# Os06g0697400 – Os06g0697400 protein, Oryza sativa

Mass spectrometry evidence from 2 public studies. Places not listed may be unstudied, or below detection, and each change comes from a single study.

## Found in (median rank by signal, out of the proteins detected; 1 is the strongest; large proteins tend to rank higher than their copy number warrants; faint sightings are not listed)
- shoot; rank 2200 of 4300 (1 study)
- shoot (Oryza sativa with Rhizoctonia solani); rank 2400 of 4300 (1 study)
- seedling; rank 2900 of 4200 (1 study)